# Small molecules in alpha-MEM conditioned by mouse OP9 cells differentiated into adipocytes

Mouse OP9 bone marrow stromal cells were switched to an adipogenic medium: alpha-MEM with BSA-bound oleate, insulin and only 0.2% fetal bovine serum. After three days of differentiation into fat cells, the medium they had conditioned was collected and profiled. The study uses this adipocyte secretome to understand how bone marrow fat promotes chemoresistance in B-cell acute lymphoblastic leukemia.

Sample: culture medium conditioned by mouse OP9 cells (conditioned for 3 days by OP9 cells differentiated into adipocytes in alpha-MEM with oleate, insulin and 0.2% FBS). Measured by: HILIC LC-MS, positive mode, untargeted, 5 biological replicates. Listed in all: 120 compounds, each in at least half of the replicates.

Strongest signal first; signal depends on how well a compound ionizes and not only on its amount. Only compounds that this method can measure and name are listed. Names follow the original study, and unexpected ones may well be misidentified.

- Arginine
- Leucine
- Isoleucine
- Tyrosine
- Proline
- Valine or Norvaline
- Histidine
- Lysine
- Cystine
- Choline
- Nicotinamide
- Tryptophan
- Betaine or 5-Aminopentanoic acid
- Pyroglutamic acid or Oxoproline
- Glutamic acid
- Creatinine
- Creatine
- Methionine
- Pantothenic acid
- Threonine or Homoserine
- Hypoxanthine
- LPC 16:0
- Carnitine
- LPC 18:1
- LPC 18:0
- Xanthine
- Thiamine
- Alanine
- Ornithine
- Hydroxyproline
- Pyridoxine
- 1-Methylhistidine
- CAR 2:0
- 1-Aminocyclopropanecarboxylic acid
- N-Acetylornithine
- Asymmetric dimethylarginine or Symmetric dimethylarginine
- CAR 3:0
- CAR 4:0
- Asparagine
- Uric acid
- Allantoin
- Hexitol
- Glutamine
- N6,N6,N6-Trimethyllysine
- Hippuric acid
- Serine
- 3-Methylhistidine
- LPC 18:2
- CAR 5:0
- Deoxycytidine
- PC 34:1
- PC 36:4
- LPC 16:1
- Cytosine
- Riboflavin
- PC 34:2
- 4-Acetamidobutanoic acid
- Acetylcholine
- Carnosine
- PC 38:6
- Folic acid
- PC 36:2
- Aspartic acid
- Biotin
- N-Methylalanine or 2-Aminoisobutyric acid
- Methyl 4-aminobutyrate
- PC 40:6
- Uracil
- 4-Guanidinobutanoic acid
- Taurine
- PC 38:4
- Kynurenine
- Pipecolic acid
- Indole-3-ethanol
- Guanine
- Kynurenic acid
- 2-Aminoadipic acid
- Cystathionine
- Homocystine
- Uridine
- 2-Aminoisobutyric acid or Gamma-aminobutyric acid
- Methionine sulfone
- 5-Aminolevulinic acid
- Glycochenodeoxycholic acid
- Indole-3-acetaldehyde
- 5-Hydroxyindoleacetic acid
- Citrulline
- Thymine
- Adenine
- N-Acetylhexosamine
- 3-Hydroxyanthranilic acid
- N-Acetylphenylalanine
- Guanosine
- 1-Methyladenosine
- Indole-3-acetic acid
- N-Acetyllysine
- Ureidopropionic acid
- Glycocholic acid
- Guanidinosuccinic acid
- 4-Quinolinecarboxylic acid
- Erythritol or Threitol
- N-Acetyltryptophan
- N-Acetylproline
- N-Acetylserine
- Cysteine
- Nicotinic acid
- Deoxyguanosine or Adenosine
- Glutathione disulfide
- N-Acetylasparagine
- Lumichrome
- Phosphocholine
- N-Acetylleucine
- Inosine
- N-Acetylmethionine
- N-Acetylaspartic acid
- 5'-Deoxyadenosine
- 3-Methyladenine
- Biliverdin
- 4-Aminobenzoic acid
- N-Acetylputrescine

Unlike DMEM, alpha-MEM contains proline, alanine, asparagine and glutamate, which explains the prominence of proline and glutamic acid. Glutamine and pyroglutamic acid are comparatively low. Because the base medium, serum level and supplements differ from those used for the undifferentiated cells, comparisons with stromal-cell-conditioned medium mix the effects of cell state and medium.